Streptolysin O versus GFP pull-down from 50% diluted human plasma

Streptolysin O from group A Streptococcus was expressed with an affinity tag, bound to Strep-Tactin resin and exposed to pooled human plasma diluted to half strength. A tagged GFP bait handled in the same way provided the background for nonspecific binding. Bound proteins were eluted with biotin and measured by label-free mass spectrometry.

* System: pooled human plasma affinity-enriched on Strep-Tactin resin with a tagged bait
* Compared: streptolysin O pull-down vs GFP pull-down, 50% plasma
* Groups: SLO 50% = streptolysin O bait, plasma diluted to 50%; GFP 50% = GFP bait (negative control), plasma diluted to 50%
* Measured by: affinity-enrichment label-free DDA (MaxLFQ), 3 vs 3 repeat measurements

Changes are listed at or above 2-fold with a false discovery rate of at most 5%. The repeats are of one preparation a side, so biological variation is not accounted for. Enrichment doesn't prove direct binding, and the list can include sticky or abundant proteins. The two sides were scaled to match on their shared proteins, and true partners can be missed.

Of 68 proteins compared, 36 were enriched.

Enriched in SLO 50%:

| gene | protein name | fold |
| --- | --- | --- |
| IGHG1 | Immunoglobulin heavy constant gamma 1 | 26x |
| IGLC3/IGLC2 | Immunoglobulin lambda constant 3 | 23x |
| PLG | Plasminogen | 22x |
| IGKC | Immunoglobulin kappa constant | 15x |
| C4BPA | C4b-binding protein alpha chain | 13x |
| IGHA1 | Immunoglobulin heavy constant alpha 1 | 8.8x |
| IGHG3 | Immunoglobulin heavy constant gamma 3 | 6.9x |
| APOE | Apolipoprotein E | 5.4x |
| C3 | Complement C3 | 4.4x |
| C4B | Complement C4-B | 3.7x |
| IGHG2 | Immunoglobulin heavy constant gamma 2 | 3.3x |
| CLU | Clusterin | 3.2x |
| IGKV4-1 | Immunoglobulin kappa variable 4-1 | 3x |
| SERPINA1 | Alpha-1-antitrypsin | 2.2x |

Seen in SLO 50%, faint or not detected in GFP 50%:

| gene | description | replicates detected |
| --- | --- | --- |
| IGLL5/IGLC1 | Immunoglobulin lambda-like polypeptide 5 | 3/3 |
| IGKV3-20 | Immunoglobulin kappa variable 3-20 | 3/3 |
| IGLV3-27 | Immunoglobulin lambda variable 3-27 | 3/3 |
| IGKV3-15/IGKV3-7/IGKV3D-7 | Immunoglobulin kappa variable 3-15 | 3/3 |
| IGHV3-7/IGHV3-21/IGHV3-48/… | Immunoglobulin heavy variable 3-7 | 3/3 |
| IGHV3-30-5/IGHV3-30/IGHV3-23 | Immunoglobulin heavy variable 3-30-5 | 3/3 |
| IGLV3-21 | Immunoglobulin lambda variable 3-21 | 3/3 |
| A0A0G2JRQ6 | Ig-like domain-containing protein | 3/3 |
| C4A | Complement C4-A | 3/3 |
| C1QC | Complement C1q subcomponent subunit C | 3/3 |
| C1QB | Complement C1q subcomponent subunit B | 3/3 |
| IGLV1-51 | Immunoglobulin lambda variable 1-51 | 3/3 |
| C9 | Complement component C9 | 3/3 |
| C1QA | Complement C1q subcomponent subunit A | 3/3 |
| HPR | Haptoglobin-related protein | 3/3 |
| C1S | Complement C1s subcomponent | 3/3 |
| C5 | Complement C5 | 3/3 |
| C1R | Complement C1r subcomponent | 3/3 |
| IGHV5-51 | Immunoglobulin heavy variable 5-51 | 3/3 |
| CFP | Properdin | 3/3 |
| C7 | Complement component C7 | 3/3 |
| SERPINF2 | Alpha-2-antiplasmin | 3/3 |

Plasminogen is among the most enriched proteins (22-fold), alongside IgG, IgA and light chains. C4b-binding protein, C3, C4 and the C1q subunits point to complement recruitment, most likely through antibodies bound to the bait.